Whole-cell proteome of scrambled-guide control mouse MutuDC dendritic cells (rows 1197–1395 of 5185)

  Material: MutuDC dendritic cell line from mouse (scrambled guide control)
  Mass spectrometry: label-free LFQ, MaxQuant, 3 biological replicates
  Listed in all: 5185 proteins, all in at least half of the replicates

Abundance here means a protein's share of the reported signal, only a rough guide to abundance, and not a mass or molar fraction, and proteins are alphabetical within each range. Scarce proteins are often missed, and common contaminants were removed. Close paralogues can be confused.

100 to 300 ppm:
{"Gene name": "Ap3d1", "Protein name": "AP-3 complex subunit delta-1"}
{"Gene name": "Arhgef7", "Protein name": "Rho guanine nucleotide exchange factor 7"}
{"Gene name": "Ccdc124", "Protein name": "Coiled-coil domain-containing protein 124"}
{"Gene name": "Prkaca", "Protein name": "cAMP-dependent protein kinase catalytic subunit alpha"}
{"Gene name": "Ptrh2", "Protein name": "Peptidyl-tRNA hydrolase 2, mitochondrial"}
{"Gene name": "Slc25a12", "Protein name": "Electrogenic aspartate/glutamate antiporter SLC25A12, mitochondrial"}
{"Gene name": "Tuba4a", "Protein name": "Tubulin alpha-4A chain"}
{"Gene name": "Xrn2", "Protein name": "5'-3' exoribonuclease 2"}
{"Gene name": "Zc3hav1", "Protein name": "Zinc finger CCCH-type antiviral protein 1"}

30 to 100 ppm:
{"Gene name": "Acbd3", "Description": "Golgi resident protein GCP60"}
{"Gene name": "Agps", "Description": "Alkyldihydroxyacetonephosphate synthase, peroxisomal"}
{"Gene name": "Anxa11", "Description": "Annexin A11"}
{"Gene name": "Ap2m1", "Description": "AP-2 complex subunit mu"}
{"Gene name": "Arf6", "Description": "ADP-ribosylation factor 6"}
{"Gene name": "Arhgap30", "Description": "Rho GTPase-activating protein 30"}
{"Gene name": "Arhgef6", "Description": "Rho guanine nucleotide exchange factor 6"}
{"Gene name": "Arl3", "Description": "ADP-ribosylation factor-like protein 3"}
{"Gene name": "Asf1b", "Description": "Histone chaperone ASF1B"}
{"Gene name": "Atp1b3", "Description": "Sodium/potassium-transporting ATPase subunit beta-3"}
{"Gene name": "Atp5mf", "Description": "ATP synthase F(0) complex subunit f, mitochondrial"}
{"Gene name": "Atp5pf", "Description": "ATP synthase peripheral stalk subunit F6, mitochondrial"}
{"Gene name": "Bag2", "Description": "BAG family molecular chaperone regulator 2"}
{"Gene name": "Bag6", "Description": "Large proline-rich protein BAG6"}
{"Gene name": "Baiap2", "Description": "BAR/IMD domain-containing adapter protein 2"}
{"Gene name": "Bak1", "Description": "Bcl-2 homologous antagonist/killer"}
{"Gene name": "Bcat2", "Description": "Branched-chain-amino-acid aminotransferase, mitochondrial"}
{"Gene name": "Birc6", "Description": "Dual E2 ubiquitin-conjugating enzyme/E3 ubiquitin-protein ligase BIRC6"}
{"Gene name": "Blmh", "Description": "Bleomycin hydrolase"}
{"Gene name": "Cab39", "Description": "Calcium-binding protein 39"}
{"Gene name": "Camk1d", "Description": "Calcium/calmodulin-dependent protein kinase type 1D"}
{"Gene name": "Cdc73", "Description": "Parafibromin"}
{"Gene name": "Cdk2", "Description": "Cyclin-dependent kinase 2"}
{"Gene name": "Chchd3", "Description": "MICOS complex subunit Mic19"}
{"Gene name": "Cherp", "Description": "Calcium homeostasis endoplasmic reticulum protein"}
{"Gene name": "Chordc1", "Description": "Cysteine and histidine-rich domain-containing protein 1"}
{"Gene name": "Cnpy2", "Description": "Protein canopy homolog 2"}
{"Gene name": "Comt", "Description": "Catechol O-methyltransferase"}
{"Gene name": "Cops3", "Description": "COP9 signalosome complex subunit 3"}
{"Gene name": "Cops5", "Description": "COP9 signalosome complex subunit 5"}
{"Gene name": "Cox6c", "Description": "Cytochrome c oxidase subunit 6C"}
{"Gene name": "Cpne1", "Description": "Copine-1"}
{"Gene name": "Cpne2", "Description": "Copine-2"}
{"Gene name": "Cpsf2", "Description": "Cleavage and polyadenylation specificity factor subunit 2"}
{"Gene name": "Cpsf3", "Description": "Cleavage and polyadenylation specificity factor subunit 3"}
{"Gene name": "Creg1", "Description": "Protein CREG1"}
{"Gene name": "Csnk2b", "Description": "Casein kinase II subunit beta"}
{"Gene name": "Ctsz", "Description": "Cathepsin Z"}
{"Gene name": "Cul1", "Description": "Cullin-1"}
{"Gene name": "Cul2", "Description": "Cullin-2"}
{"Gene name": "Dcps", "Description": "m7GpppX diphosphatase"}
{"Gene name": "Ddt", "Description": "D-dopachrome decarboxylase"}
{"Gene name": "Ddx42", "Description": "ATP-dependent RNA helicase DDX42"}
{"Gene name": "Dkc1", "Description": "H/ACA ribonucleoprotein complex subunit DKC1"}
{"Gene name": "Dnajc9", "Description": "DnaJ homolog subfamily C member 9"}
{"Gene name": "Dock8", "Description": "Dedicator of cytokinesis protein 8"}
{"Gene name": "Emc1", "Description": "ER membrane protein complex subunit 1"}
{"Gene name": "Emc8", "Description": "ER membrane protein complex subunit 8"}
{"Gene name": "Erlin1", "Description": "Erlin-1"}
{"Gene name": "Ewsr1", "Description": "RNA-binding protein EWS"}
{"Gene name": "Ftl1", "Description": "Ferritin light chain 1"}
{"Gene name": "Fxr1", "Description": "RNA-binding protein FXR1"}
{"Gene name": "G6pdx", "Description": "Glucose-6-phosphate 1-dehydrogenase X"}
{"Gene name": "Gatm", "Description": "Glycine amidinotransferase, mitochondrial"}
{"Gene name": "Git2", "Description": "ARF GTPase-activating protein GIT2"}
{"Gene name": "Glrx5", "Description": "Glutaredoxin-related protein 5, mitochondrial"}
{"Gene name": "Gmip", "Description": "GEM-interacting protein"}
{"Gene name": "Gps1", "Description": "COP9 signalosome complex subunit 1"}
{"Gene name": "Gpx4", "Description": "Phospholipid hydroperoxide glutathione peroxidase GPX4"}
{"Gene name": "Hadh", "Description": "Hydroxyacyl-coenzyme A dehydrogenase, mitochondrial"}
{"Gene name": "Hpgd", "Description": "15-hydroxyprostaglandin dehydrogenase [NAD(+)]"}
{"Gene name": "Icam1", "Description": "Intercellular adhesion molecule 1"}
{"Gene name": "Ifi205a", "Description": "Interferon-activable protein 205-A"}
{"Gene name": "Iqgap2", "Description": "Ras GTPase-activating-like protein IQGAP2"}
{"Gene name": "Irf5", "Description": "Interferon regulatory factor 5"}
{"Gene name": "Itsn2", "Description": "Intersectin-2"}
{"Gene name": "Jpt2", "Description": "Jupiter microtubule associated homolog 2"}
{"Gene name": "Kbtbd11", "Description": "Kelch repeat and BTB domain-containing protein 11"}
{"Gene name": "Kif2a", "Description": "Kinesin-like protein KIF2A"}
{"Gene name": "Kif4", "Description": "Chromosome-associated kinesin KIF4"}
{"Gene name": "Lamp2", "Description": "Lysosome-associated membrane glycoprotein 2"}
{"Gene name": "Lamtor2", "Description": "Ragulator complex protein LAMTOR2"}
{"Gene name": "Lamtor5", "Description": "Ragulator complex protein LAMTOR5"}
{"Gene name": "Larp4b", "Description": "La-related protein 4B"}
{"Gene name": "Letm1", "Description": "Mitochondrial proton/calcium exchanger protein"}
{"Gene name": "Lgmn", "Description": "Legumain"}
{"Gene name": "Lima1", "Description": "LIM domain and actin-binding protein 1"}
{"Gene name": "Lmnb2", "Description": "Lamin-B2"}
{"Gene name": "Lrrc25", "Description": "Leucine-rich repeat-containing protein 25"}
{"Gene name": "Lrrc47", "Description": "Leucine-rich repeat-containing protein 47"}
{"Gene name": "Lsm5", "Description": "U6 snRNA-associated Sm-like protein LSm5"}
{"Gene name": "Lyar", "Description": "Cell growth-regulating nucleolar protein"}
{"Gene name": "Man2a1", "Description": "Alpha-mannosidase 2"}
{"Gene name": "Mcmbp", "Description": "Mini-chromosome maintenance complex-binding protein"}
{"Gene name": "Metap2", "Description": "Methionine aminopeptidase 2"}
{"Gene name": "Mia2", "Description": "Melanoma inhibitory activity protein 2"}
{"Gene name": "Mia3", "Description": "Transport and Golgi organization protein 1 homolog"}
{"Gene name": "Mical1", "Description": "[F-actin]-monooxygenase MICAL1"}
{"Gene name": "Mogs", "Description": "Mannosyl-oligosaccharide glucosidase"}
{"Gene name": "Mri1", "Description": "Methylthioribose-1-phosphate isomerase"}
{"Gene name": "Mtch2", "Description": "Mitochondrial carrier homolog 2"}
{"Gene name": "Mtdh", "Description": "Protein LYRIC"}
{"Gene name": "Myef2", "Description": "Myelin expression factor 2"}
{"Gene name": "Myo9b", "Description": "Unconventional myosin-IXb"}
{"Gene name": "Nat10", "Description": "RNA cytidine acetyltransferase"}
{"Gene name": "Ncbp1", "Description": "Nuclear cap-binding protein subunit 1"}
{"Gene name": "Ncf2", "Description": "Neutrophil cytosol factor 2"}
{"Gene name": "Ncor1", "Description": "Nuclear receptor corepressor 1"}
{"Gene name": "Ndufv1", "Description": "NADH dehydrogenase [ubiquinone] flavoprotein 1, mitochondrial"}
{"Gene name": "Nomo1", "Description": "BOS complex subunit NOMO1"}
{"Gene name": "Nploc4", "Description": "Nuclear protein localization protein 4 homolog"}
{"Gene name": "Nsdhl", "Description": "Sterol-4-alpha-carboxylate 3-dehydrogenase, decarboxylating"}
{"Gene name": "Nt5c2", "Description": "Cytosolic purine 5'-nucleotidase"}
{"Gene name": "Nucb2", "Description": "Nucleobindin-2"}
{"Gene name": "Nup133", "Description": "Nuclear pore complex protein Nup133"}
{"Gene name": "Nup160", "Description": "Nuclear pore complex protein Nup160"}
{"Gene name": "Nup214", "Description": "Nuclear pore complex protein Nup214"}
{"Gene name": "Oasl1", "Description": "2'-5'-oligoadenylate synthase-like protein 1"}
{"Gene name": "Ogfr", "Description": "Opioid growth factor receptor"}
{"Gene name": "Pabpn1", "Description": "Polyadenylate-binding protein 2"}
{"Gene name": "Pck2", "Description": "Phosphoenolpyruvate carboxykinase [GTP], mitochondrial"}
{"Gene name": "Pdap1", "Description": "28 kDa heat- and acid-stable phosphoprotein"}
{"Gene name": "Pdcd5", "Description": "Programmed cell death protein 5"}
{"Gene name": "Pdcl3", "Description": "Phosducin-like protein 3"}
{"Gene name": "Pdha1", "Description": "Pyruvate dehydrogenase E1 component subunit alpha, somatic form, mitochondrial"}
{"Gene name": "Pea15", "Description": "Astrocytic phosphoprotein PEA-15"}
{"Gene name": "Pfdn2", "Description": "Prefoldin subunit 2"}
{"Gene name": "Pfdn5", "Description": "Prefoldin subunit 5"}
{"Gene name": "Pgm1", "Description": "Phosphoglucomutase-1"}
{"Gene name": "Phf5a", "Description": "PHD finger-like domain-containing protein 5A"}
{"Gene name": "Pik3ap1", "Description": "Phosphoinositide 3-kinase adapter protein 1"}
{"Gene name": "Plrg1", "Description": "Pleiotropic regulator 1"}
{"Gene name": "Pmm2", "Description": "Phosphomannomutase 2"}
{"Gene name": "Pmpca", "Description": "Mitochondrial-processing peptidase subunit alpha"}
{"Gene name": "Pmvk", "Description": "Phosphomevalonate kinase"}
{"Gene name": "Pnn", "Description": "Pinin"}
{"Gene name": "Ppp2r5c", "Description": "Serine/threonine-protein phosphatase 2A 56 kDa regulatory subunit gamma isoform"}
{"Gene name": "Ppp3ca", "Description": "Protein phosphatase 3 catalytic subunit alpha"}
{"Gene name": "Ppp4c", "Description": "Serine/threonine-protein phosphatase 4 catalytic subunit"}
{"Gene name": "Prkar2a", "Description": "cAMP-dependent protein kinase type II-alpha regulatory subunit"}
{"Gene name": "Prps1", "Description": "Ribose-phosphate pyrophosphokinase 1"}
{"Gene name": "Prpsap2", "Description": "Phosphoribosyl pyrophosphate synthase-associated protein 2"}
{"Gene name": "Psmd9", "Description": "26S proteasome non-ATPase regulatory subunit 9"}
{"Gene name": "Ptgs1", "Description": "Prostaglandin G/H synthase 1"}
{"Gene name": "Pum3", "Description": "Pumilio homolog 3"}
{"Gene name": "Pycr3", "Description": "Pyrroline-5-carboxylate reductase 3"}
{"Gene name": "Rab18", "Description": "Ras-related protein Rab-18"}
{"Gene name": "Rac2", "Description": "Ras-related C3 botulinum toxin substrate 2"}
{"Gene name": "Rala", "Description": "Ras-related protein Ral-A"}
{"Gene name": "Rcn2", "Description": "Reticulocalbin-2"}
{"Gene name": "Rela", "Description": "Transcription factor p65"}
{"Gene name": "Rfc3", "Description": "Replication factor C subunit 3"}
{"Gene name": "Rfc5", "Description": "Replication factor C subunit 5"}
{"Gene name": "Rrp12", "Description": "RRP12-like protein"}
{"Gene name": "Rrs1", "Description": "Ribosome biogenesis regulatory protein homolog"}
{"Gene name": "Rtn3", "Description": "Reticulon-3"}
{"Gene name": "Sacm1l", "Description": "Phosphatidylinositol-3-phosphatase SAC1"}
{"Gene name": "Scpep1", "Description": "Retinoid-inducible serine carboxypeptidase"}
{"Gene name": "Sdcbp", "Description": "Syntenin-1"}
{"Gene name": "Sec23a", "Description": "Protein transport protein Sec23A"}
{"Gene name": "Sec61a1/Sec61a2", "Description": "Protein transport protein Sec61 subunit alpha isoform 1"}
{"Gene name": "Sec61b", "Description": "Protein transport protein Sec61 subunit beta"}
{"Gene name": "Sgta", "Description": "Small glutamine-rich tetratricopeptide repeat-containing protein alpha"}
{"Gene name": "Sh3glb1", "Description": "Endophilin-B1"}
{"Gene name": "Slc25a11", "Description": "Mitochondrial 2-oxoglutarate/malate carrier protein"}
{"Gene name": "Slc7a5", "Description": "Large neutral amino acids transporter small subunit 1"}
{"Gene name": "Smarcc2", "Description": "SWI/SNF complex subunit SMARCC2"}
{"Gene name": "Smarcd2", "Description": "SWI/SNF-related matrix-associated actin-dependent regulator of chromatin subfamily D member 2"}
{"Gene name": "Snrnp40", "Description": "U5 small nuclear ribonucleoprotein 40 kDa protein"}
{"Gene name": "Son", "Description": "Protein SON"}
{"Gene name": "Sp110", "Description": "Sp110 nuclear body protein"}
{"Gene name": "Spcs2", "Description": "Signal peptidase complex subunit 2"}
{"Gene name": "Sptlc2", "Description": "Serine palmitoyltransferase 2"}
{"Gene name": "Srsf9", "Description": "Serine/arginine-rich splicing factor 9"}
{"Gene name": "Stat3", "Description": "Signal transducer and activator of transcription 3"}
{"Gene name": "Stk4", "Description": "Serine/threonine-protein kinase 4"}
{"Gene name": "Stt3a", "Description": "Dolichyl-diphosphooligosaccharide--protein glycosyltransferase subunit STT3A"}
{"Gene name": "Stxbp2", "Description": "Syntaxin-binding protein 2"}
{"Gene name": "Suclg1", "Description": "Succinate--CoA ligase [ADP/GDP-forming] subunit alpha, mitochondrial"}
{"Gene name": "Sun2", "Description": "SUN domain-containing protein 2"}
{"Gene name": "Tial1", "Description": "Nucleolysin TIAR"}
{"Gene name": "Timm50", "Description": "Mitochondrial import inner membrane translocase subunit TIM50"}
{"Gene name": "Tmed2", "Description": "Transmembrane emp24 domain-containing protein 2"}
{"Gene name": "Tmed5", "Description": "Transmembrane emp24 domain-containing protein 5"}
{"Gene name": "Tmem214", "Description": "Transmembrane protein 214"}
{"Gene name": "Tnpo3", "Description": "Transportin-3"}
{"Gene name": "Tomm70", "Description": "Mitochondrial import receptor subunit TOM70"}
{"Gene name": "Trip13", "Description": "Pachytene checkpoint protein 2 homolog"}
{"Gene name": "Tubb3", "Description": "Tubulin beta-3 chain"}
{"Gene name": "Txn2", "Description": "Thioredoxin, mitochondrial"}
{"Gene name": "Ubap2", "Description": "Ubiquitin-associated protein 2"}
{"Gene name": "Ubqln2", "Description": "Ubiquilin-2"}
{"Gene name": "Uchl3/Uchl4", "Description": "Ubiquitin carboxyl-terminal hydrolase isozyme L3"}
{"Gene name": "Ugt1a7", "Description": "UDP-glucuronosyltransferase 1A7"}
{"Gene name": "Unc119b", "Description": "Protein unc-119 homolog B"}
{"Gene name": "Vamp8", "Description": "Vesicle-associated membrane protein 8"}
{"Gene name": "Vps29", "Description": "Vacuolar protein sorting-associated protein 29"}
{"Gene name": "Vrk2", "Description": "Serine/threonine-protein kinase VRK2"}
{"Gene name": "Vwa5a", "Description": "von Willebrand factor A domain-containing protein 5A"}
{"Gene name": "Xpo5", "Description": "Exportin-5"}